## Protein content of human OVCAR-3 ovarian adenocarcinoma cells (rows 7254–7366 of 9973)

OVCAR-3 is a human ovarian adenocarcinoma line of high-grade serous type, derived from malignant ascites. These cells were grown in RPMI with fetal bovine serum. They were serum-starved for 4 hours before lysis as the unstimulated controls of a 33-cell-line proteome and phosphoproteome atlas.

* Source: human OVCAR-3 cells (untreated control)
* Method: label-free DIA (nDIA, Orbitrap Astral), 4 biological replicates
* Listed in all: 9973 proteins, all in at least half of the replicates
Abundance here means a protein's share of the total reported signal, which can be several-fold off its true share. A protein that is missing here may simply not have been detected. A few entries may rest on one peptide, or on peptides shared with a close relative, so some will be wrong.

{"rank": 7254, "gene": "STK11IP", "accession": "Q8N1F8", "protein_name": "Serine/threonine-protein kinase 11-interacting protein", "abundance (ppm)": 7.1, "seen_in": "4/4"}
{"rank": 7255, "gene": "OSBPL1A", "accession": "Q9BXW6", "protein_name": "Oxysterol-binding protein-related protein 1", "abundance (ppm)": 7.1, "seen_in": "4/4"}
{"rank": 7256, "gene": "PHLDA3", "accession": "Q9Y5J5", "protein_name": "Pleckstrin homology-like domain family A member 3", "abundance (ppm)": 7.1, "seen_in": "4/4"}
{"rank": 7257, "gene": "CACTIN", "accession": "Q8WUQ7", "protein_name": "Splicing factor Cactin", "abundance (ppm)": 7.1, "seen_in": "4/4"}
{"rank": 7258, "gene": "TMUB2", "accession": "Q71RG4", "protein_name": "Transmembrane and ubiquitin-like domain-containing protein 2", "abundance (ppm)": 7.1, "seen_in": "4/4"}
{"rank": 7259, "gene": "HYCC1", "accession": "Q9BYI3", "protein_name": "Hyccin", "abundance (ppm)": 7.1, "seen_in": "4/4"}
{"rank": 7260, "gene": "NAALADL2", "accession": "Q58DX5", "protein_name": "Inactive N-acetylated-alpha-linked acidic dipeptidase-like protein 2", "abundance (ppm)": 7.1, "seen_in": "4/4"}
{"rank": 7261, "gene": "GRPEL2", "accession": "Q8TAA5", "protein_name": "GrpE protein homolog 2, mitochondrial", "abundance (ppm)": 7.1, "seen_in": "4/4"}
{"rank": 7262, "gene": "SHB", "accession": "Q15464", "protein_name": "SH2 domain-containing adapter protein B", "abundance (ppm)": 7.1, "seen_in": "4/4"}
{"rank": 7263, "gene": "PKD2", "accession": "Q13563", "protein_name": "Polycystin-2", "abundance (ppm)": 7, "seen_in": "4/4"}
{"rank": 7264, "gene": "DNAJB9", "accession": "Q9UBS3", "protein_name": "DnaJ homolog subfamily B member 9", "abundance (ppm)": 7, "seen_in": "4/4"}
{"rank": 7265, "gene": "HABP4", "accession": "Q5JVS0", "protein_name": "Intracellular hyaluronan-binding protein 4", "abundance (ppm)": 7, "seen_in": "4/4"}
{"rank": 7266, "gene": "NMU", "accession": "P48645", "protein_name": "Neuromedin-U", "abundance (ppm)": 7, "seen_in": "4/4"}
{"rank": 7267, "gene": "STK35", "accession": "Q8TDR2", "protein_name": "Serine/threonine-protein kinase 35", "abundance (ppm)": 7, "seen_in": "4/4"}
{"rank": 7268, "gene": "MON1B", "accession": "Q7L1V2", "protein_name": "Vacuolar fusion protein MON1 homolog B", "abundance (ppm)": 7, "seen_in": "4/4"}
{"rank": 7269, "gene": "SEPTIN5", "accession": "Q99719", "protein_name": "Septin-5", "abundance (ppm)": 7, "seen_in": "4/4"}
{"rank": 7270, "gene": "KDM2B", "accession": "Q8NHM5", "protein_name": "Lysine-specific demethylase 2B", "abundance (ppm)": 7, "seen_in": "4/4"}
{"rank": 7271, "gene": "CLIC3", "accession": "O95833", "protein_name": "Chloride intracellular channel protein 3", "abundance (ppm)": 7, "seen_in": "4/4"}
{"rank": 7272, "gene": "ZDHHC17", "accession": "Q8IUH5", "protein_name": "Palmitoyltransferase ZDHHC17", "abundance (ppm)": 7, "seen_in": "4/4"}
{"rank": 7273, "gene": "ADCK1", "accession": "Q86TW2", "protein_name": "AarF domain-containing protein kinase 1", "abundance (ppm)": 7, "seen_in": "4/4"}
{"rank": 7274, "gene": "DALRD3", "accession": "Q5D0E6", "protein_name": "DALR anticodon-binding domain-containing protein 3", "abundance (ppm)": 7, "seen_in": "4/4"}
{"rank": 7275, "gene": "KCTD9", "accession": "Q7L273", "protein_name": "BTB/POZ domain-containing protein KCTD9", "abundance (ppm)": 7, "seen_in": "4/4"}
{"rank": 7276, "gene": "PLXND1", "accession": "Q9Y4D7", "protein_name": "Plexin-D1", "abundance (ppm)": 7, "seen_in": "4/4"}
{"rank": 7277, "gene": "FHDC1", "accession": "Q9C0D6", "protein_name": "FH2 domain-containing protein 1", "abundance (ppm)": 7, "seen_in": "4/4"}
{"rank": 7278, "gene": "CDKN1C", "accession": "P49918", "protein_name": "Cyclin-dependent kinase inhibitor 1C", "abundance (ppm)": 7, "seen_in": "4/4"}
{"rank": 7279, "gene": "DGKZ", "accession": "Q13574", "protein_name": "Diacylglycerol kinase zeta", "abundance (ppm)": 7, "seen_in": "4/4"}
{"rank": 7280, "gene": "AP4E1", "accession": "Q9UPM8", "protein_name": "AP-4 complex subunit epsilon-1", "abundance (ppm)": 7, "seen_in": "4/4"}
{"rank": 7281, "gene": "FGFR2", "accession": "P21802", "protein_name": "Fibroblast growth factor receptor 2", "abundance (ppm)": 7, "seen_in": "4/4"}
{"rank": 7282, "gene": "WASHC2C", "accession": "Q9Y4E1", "protein_name": "WASH complex subunit 2C", "abundance (ppm)": 7, "seen_in": "4/4"}
{"rank": 7283, "gene": "SLC26A2", "accession": "P50443", "protein_name": "Sulfate transporter", "abundance (ppm)": 7, "seen_in": "4/4"}
{"rank": 7284, "gene": "FRA10AC1", "accession": "Q70Z53", "protein_name": "Protein FRA10AC1", "abundance (ppm)": 7, "seen_in": "4/4"}
{"rank": 7285, "gene": "NAGPA", "accession": "Q9UK23", "protein_name": "N-acetylglucosamine-1-phosphodiester alpha-N-acetylglucosaminidase", "abundance (ppm)": 7, "seen_in": "4/4"}
{"rank": 7286, "gene": "FBXO17", "accession": "Q96EF6", "protein_name": "F-box only protein 17", "abundance (ppm)": 6.9, "seen_in": "4/4"}
{"rank": 7287, "gene": "WDR54", "accession": "Q9H977", "protein_name": "WD repeat-containing protein 54", "abundance (ppm)": 6.9, "seen_in": "4/4"}
{"rank": 7288, "gene": "KLHDC2", "accession": "Q9Y2U9", "protein_name": "Kelch domain-containing protein 2", "abundance (ppm)": 6.9, "seen_in": "4/4"}
{"rank": 7289, "gene": "THBS4", "accession": "P35443", "protein_name": "Thrombospondin-4", "abundance (ppm)": 6.9, "seen_in": "4/4"}
{"rank": 7290, "gene": "FAM76B", "accession": "Q5HYJ3", "protein_name": "Protein FAM76B", "abundance (ppm)": 6.9, "seen_in": "4/4"}
{"rank": 7291, "gene": "CEP78", "accession": "Q5JTW2", "protein_name": "Centrosomal protein of 78 kDa", "abundance (ppm)": 6.9, "seen_in": "4/4"}
{"rank": 7292, "gene": "SLC50A1", "accession": "Q9BRV3", "protein_name": "Sugar transporter SWEET1", "abundance (ppm)": 6.9, "seen_in": "4/4"}
{"rank": 7293, "gene": "CENPN", "accession": "Q96H22", "protein_name": "Centromere protein N", "abundance (ppm)": 6.9, "seen_in": "4/4"}
{"rank": 7294, "gene": "EPC1", "accession": "Q9H2F5", "protein_name": "Enhancer of polycomb homolog 1", "abundance (ppm)": 6.9, "seen_in": "4/4"}
{"rank": 7295, "gene": "ELF3", "accession": "P78545", "protein_name": "ETS-related transcription factor Elf-3", "abundance (ppm)": 6.9, "seen_in": "4/4"}
{"rank": 7296, "gene": "PCMTD2", "accession": "Q9NV79", "protein_name": "Protein-L-isoaspartate O-methyltransferase domain-containing protein 2", "abundance (ppm)": 6.9, "seen_in": "4/4"}
{"rank": 7297, "gene": "FBRS", "accession": "Q9HAH7", "protein_name": "Probable fibrosin-1", "abundance (ppm)": 6.9, "seen_in": "4/4"}
{"rank": 7298, "gene": "GZF1", "accession": "Q9H116", "protein_name": "GDNF-inducible zinc finger protein 1", "abundance (ppm)": 6.9, "seen_in": "4/4"}
{"rank": 7299, "gene": "FANCA", "accession": "O15360", "protein_name": "Fanconi anemia group A protein", "abundance (ppm)": 6.9, "seen_in": "4/4"}
{"rank": 7300, "gene": "SUV39H1", "accession": "O43463", "protein_name": "Histone-lysine N-methyltransferase SUV39H1", "abundance (ppm)": 6.9, "seen_in": "4/4"}
{"rank": 7301, "gene": "DAGLB", "accession": "Q8NCG7", "protein_name": "Diacylglycerol lipase-beta", "abundance (ppm)": 6.9, "seen_in": "4/4"}
{"rank": 7302, "gene": "NIPSNAP3B", "accession": "Q9BS92", "protein_name": "Protein NipSnap homolog 3B", "abundance (ppm)": 6.9, "seen_in": "4/4"}
{"rank": 7303, "gene": "CDCA5", "accession": "Q96FF9", "protein_name": "Sororin", "abundance (ppm)": 6.9, "seen_in": "4/4"}
{"rank": 7304, "gene": "ABCA12", "accession": "Q86UK0", "protein_name": "Glucosylceramide transporter ABCA12", "abundance (ppm)": 6.9, "seen_in": "4/4"}
{"rank": 7305, "gene": "UBXN8", "accession": "O00124", "protein_name": "UBX domain-containing protein 8", "abundance (ppm)": 6.9, "seen_in": "4/4"}
{"rank": 7306, "gene": "PLEKHD1", "accession": "A6NEE1", "protein_name": "Pleckstrin homology domain-containing family D member 1", "abundance (ppm)": 6.9, "seen_in": "4/4"}
{"rank": 7307, "gene": "MRPL42", "accession": "Q9Y6G3", "protein_name": "Large ribosomal subunit protein mL42", "abundance (ppm)": 6.9, "seen_in": "4/4"}
{"rank": 7308, "gene": "TMCC1", "accession": "O94876", "protein_name": "Transmembrane and coiled-coil domains protein 1", "abundance (ppm)": 6.9, "seen_in": "4/4"}
{"rank": 7309, "gene": "CDR2", "accession": "Q01850", "protein_name": "Cerebellar degeneration-related protein 2", "abundance (ppm)": 6.9, "seen_in": "4/4"}
{"rank": 7310, "gene": "POLR3G", "accession": "O15318", "protein_name": "DNA-directed RNA polymerase III subunit RPC7", "abundance (ppm)": 6.9, "seen_in": "4/4"}
{"rank": 7311, "gene": "DCLK2", "accession": "Q8N568", "protein_name": "Serine/threonine-protein kinase DCLK2", "abundance (ppm)": 6.9, "seen_in": "4/4"}
{"rank": 7312, "gene": "ASB3", "accession": "Q9Y575", "protein_name": "Ankyrin repeat and SOCS box protein 3", "abundance (ppm)": 6.9, "seen_in": "4/4"}
{"rank": 7313, "gene": "PDK3", "accession": "Q15120", "protein_name": "[Pyruvate dehydrogenase (acetyl-transferring)] kinase isozyme 3, mitochondrial", "abundance (ppm)": 6.9, "seen_in": "4/4"}
{"rank": 7314, "gene": "RESF1", "accession": "Q9HCM1", "protein_name": "Retroelement silencing factor 1", "abundance (ppm)": 6.8, "seen_in": "4/4"}
{"rank": 7315, "gene": "PIGBOS1", "accession": "A0A0B4J2F0", "protein_name": "Protein PIGBOS1", "abundance (ppm)": 6.8, "seen_in": "4/4"}
{"rank": 7316, "gene": "XRCC3", "accession": "O43542", "protein_name": "DNA repair protein XRCC3", "abundance (ppm)": 6.8, "seen_in": "4/4"}
{"rank": 7317, "gene": "TEX30", "accession": "Q5JUR7", "protein_name": "Testis-expressed protein 30", "abundance (ppm)": 6.8, "seen_in": "4/4"}
{"rank": 7318, "gene": "COL1A1", "accession": "P02452", "protein_name": "Collagen alpha-1(I) chain", "abundance (ppm)": 6.8, "seen_in": "4/4"}
{"rank": 7319, "gene": "BRF1", "accession": "Q92994", "protein_name": "Transcription factor IIIB 90 kDa subunit", "abundance (ppm)": 6.8, "seen_in": "4/4"}
{"rank": 7320, "gene": "PANK2", "accession": "Q9BZ23", "protein_name": "Pantothenate kinase 2, mitochondrial", "abundance (ppm)": 6.8, "seen_in": "4/4"}
{"rank": 7321, "gene": "POLE2", "accession": "P56282", "protein_name": "DNA polymerase epsilon subunit 2", "abundance (ppm)": 6.8, "seen_in": "4/4"}
{"rank": 7322, "gene": "DENND3", "accession": "A2RUS2", "protein_name": "DENN domain-containing protein 3", "abundance (ppm)": 6.8, "seen_in": "4/4"}
{"rank": 7323, "gene": "AHR", "accession": "P35869", "protein_name": "Aryl hydrocarbon receptor", "abundance (ppm)": 6.8, "seen_in": "4/4"}
{"rank": 7324, "gene": "FBXL8", "accession": "Q96CD0", "protein_name": "F-box/LRR-repeat protein 8", "abundance (ppm)": 6.8, "seen_in": "4/4"}
{"rank": 7325, "gene": "GPSM1", "accession": "Q86YR5", "protein_name": "G-protein-signaling modulator 1", "abundance (ppm)": 6.8, "seen_in": "4/4"}
{"rank": 7326, "gene": "DUSP14", "accession": "O95147", "protein_name": "Dual specificity protein phosphatase 14", "abundance (ppm)": 6.8, "seen_in": "4/4"}
{"rank": 7327, "gene": "SHANK2", "accession": "Q9UPX8", "protein_name": "SH3 and multiple ankyrin repeat domains protein 2", "abundance (ppm)": 6.8, "seen_in": "4/4"}
{"rank": 7328, "gene": "POM121", "accession": "Q96HA1", "protein_name": "Nuclear envelope pore membrane protein POM 121", "abundance (ppm)": 6.8, "seen_in": "4/4"}
{"rank": 7329, "gene": "MBOAT2", "accession": "Q6ZWT7", "protein_name": "Membrane-bound glycerophospholipid O-acyltransferase 2", "abundance (ppm)": 6.8, "seen_in": "4/4"}
{"rank": 7330, "gene": "MPP1", "accession": "Q00013", "protein_name": "55 kDa erythrocyte membrane protein", "abundance (ppm)": 6.8, "seen_in": "4/4"}
{"rank": 7331, "gene": "SERINC5", "accession": "Q86VE9", "protein_name": "Serine incorporator 5", "abundance (ppm)": 6.8, "seen_in": "4/4"}
{"rank": 7332, "gene": "SLC11A2", "accession": "P49281", "protein_name": "Natural resistance-associated macrophage protein 2", "abundance (ppm)": 6.8, "seen_in": "4/4"}
{"rank": 7333, "gene": "LRRC58", "accession": "Q96CX6", "protein_name": "Leucine-rich repeat-containing protein 58", "abundance (ppm)": 6.8, "seen_in": "4/4"}
{"rank": 7334, "gene": "CHCHD7", "accession": "Q9BUK0", "protein_name": "Coiled-coil-helix-coiled-coil-helix domain-containing protein 7", "abundance (ppm)": 6.8, "seen_in": "4/4"}
{"rank": 7335, "gene": "HMGXB4", "accession": "Q9UGU5", "protein_name": "HMG domain-containing protein 4", "abundance (ppm)": 6.8, "seen_in": "4/4"}
{"rank": 7336, "gene": "EXPH5", "accession": "Q8NEV8", "protein_name": "Exophilin-5", "abundance (ppm)": 6.8, "seen_in": "4/4"}
{"rank": 7337, "gene": "EPB41L4A", "accession": "Q9HCS5", "protein_name": "Band 4.1-like protein 4A", "abundance (ppm)": 6.8, "seen_in": "4/4"}
{"rank": 7338, "gene": "USP20", "accession": "Q9Y2K6", "protein_name": "Ubiquitin carboxyl-terminal hydrolase 20", "abundance (ppm)": 6.8, "seen_in": "4/4"}
{"rank": 7339, "gene": "TXNL4B", "accession": "Q9NX01", "protein_name": "Thioredoxin-like protein 4B", "abundance (ppm)": 6.8, "seen_in": "4/4"}
{"rank": 7340, "gene": "ACAP3", "accession": "Q96P50", "protein_name": "Arf-GAP with coiled-coil, ANK repeat and PH domain-containing protein 3", "abundance (ppm)": 6.8, "seen_in": "4/4"}
{"rank": 7341, "gene": "UQCR11", "accession": "O14957", "protein_name": "Cytochrome b-c1 complex subunit 10", "abundance (ppm)": 6.8, "seen_in": "3/4"}
{"rank": 7342, "gene": "EIF4EBP2", "accession": "Q13542", "protein_name": "Eukaryotic translation initiation factor 4E-binding protein 2", "abundance (ppm)": 6.8, "seen_in": "4/4"}
{"rank": 7343, "gene": "ACSL5", "accession": "Q9ULC5", "protein_name": "Long-chain-fatty-acid--CoA ligase 5", "abundance (ppm)": 6.8, "seen_in": "4/4"}
{"rank": 7344, "gene": "NPAT", "accession": "Q14207", "protein_name": "Protein NPAT", "abundance (ppm)": 6.8, "seen_in": "4/4"}
{"rank": 7345, "gene": "ICA1", "accession": "Q05084", "protein_name": "Islet cell autoantigen 1", "abundance (ppm)": 6.7, "seen_in": "4/4"}
{"rank": 7346, "gene": "SNRPB", "accession": "P14678", "protein_name": "Small nuclear ribonucleoprotein-associated proteins B and B'", "abundance (ppm)": 6.7, "seen_in": "4/4"}
{"rank": 7347, "gene": "METTL8", "accession": "Q9H825", "protein_name": "tRNA N(3)-cytidine methyltransferase METTL8, mitochondrial", "abundance (ppm)": 6.7, "seen_in": "4/4"}
{"rank": 7348, "gene": "PWP2", "accession": "Q15269", "protein_name": "Periodic tryptophan protein 2 homolog", "abundance (ppm)": 6.7, "seen_in": "4/4"}
{"rank": 7349, "gene": "FKBP14", "accession": "Q9NWM8", "protein_name": "Peptidyl-prolyl cis-trans isomerase FKBP14", "abundance (ppm)": 6.7, "seen_in": "4/4"}
{"rank": 7350, "gene": "RIPK4", "accession": "P57078", "protein_name": "Receptor-interacting serine/threonine-protein kinase 4", "abundance (ppm)": 6.7, "seen_in": "4/4"}
{"rank": 7351, "gene": "DUSP16", "accession": "Q9BY84", "protein_name": "Dual specificity protein phosphatase 16", "abundance (ppm)": 6.7, "seen_in": "4/4"}
{"rank": 7352, "gene": "FLVCR1", "accession": "Q9Y5Y0", "protein_name": "Choline/ethanolamine transporter FLVCR1", "abundance (ppm)": 6.7, "seen_in": "4/4"}
{"rank": 7353, "gene": "CDS1", "accession": "Q92903", "protein_name": "Phosphatidate cytidylyltransferase 1", "abundance (ppm)": 6.7, "seen_in": "4/4"}
{"rank": 7354, "gene": "TENT2", "accession": "Q6PIY7", "protein_name": "Poly(A) RNA polymerase GLD2", "abundance (ppm)": 6.7, "seen_in": "4/4"}
{"rank": 7355, "gene": "B3GNT3", "accession": "Q9Y2A9", "protein_name": "N-acetyllactosaminide beta-1,3-N-acetylglucosaminyltransferase 3", "abundance (ppm)": 6.7, "seen_in": "4/4"}
{"rank": 7356, "gene": "ZNF740", "accession": "Q8NDX6", "protein_name": "Zinc finger protein 740", "abundance (ppm)": 6.7, "seen_in": "4/4"}
{"rank": 7357, "gene": "ATP7B", "accession": "P35670", "protein_name": "Copper-transporting ATPase 2", "abundance (ppm)": 6.7, "seen_in": "4/4"}
{"rank": 7358, "gene": "HDDC3", "accession": "Q8N4P3", "protein_name": "Guanosine-3',5'-bis(diphosphate) 3'-pyrophosphohydrolase MESH1", "abundance (ppm)": 6.7, "seen_in": "4/4"}
{"rank": 7359, "gene": "THAP4", "accession": "Q8WY91", "protein_name": "Peroxynitrite isomerase THAP4", "abundance (ppm)": 6.7, "seen_in": "4/4"}
{"rank": 7360, "gene": "METAP1D", "accession": "Q6UB28", "protein_name": "Methionine aminopeptidase 1D, mitochondrial", "abundance (ppm)": 6.7, "seen_in": "4/4"}
{"rank": 7361, "gene": "RRAGA", "accession": "Q7L523", "protein_name": "Ras-related GTP-binding protein A", "abundance (ppm)": 6.7, "seen_in": "4/4"}
{"rank": 7362, "gene": "MBTPS1", "accession": "Q14703", "protein_name": "Membrane-bound transcription factor site-1 protease", "abundance (ppm)": 6.7, "seen_in": "4/4"}
{"rank": 7363, "gene": "FASTKD3", "accession": "Q14CZ7", "protein_name": "FAST kinase domain-containing protein 3, mitochondrial", "abundance (ppm)": 6.7, "seen_in": "4/4"}
{"rank": 7364, "gene": "SECISBP2L", "accession": "Q93073", "protein_name": "Selenocysteine insertion sequence-binding protein 2-like", "abundance (ppm)": 6.7, "seen_in": "4/4"}
{"rank": 7365, "gene": "TAF1", "accession": "P21675", "protein_name": "Transcription initiation factor TFIID subunit 1", "abundance (ppm)": 6.7, "seen_in": "4/4"}
{"rank": 7366, "gene": "KCTD3", "accession": "Q9Y597", "protein_name": "BTB/POZ domain-containing protein KCTD3", "abundance (ppm)": 6.7, "seen_in": "4/4"}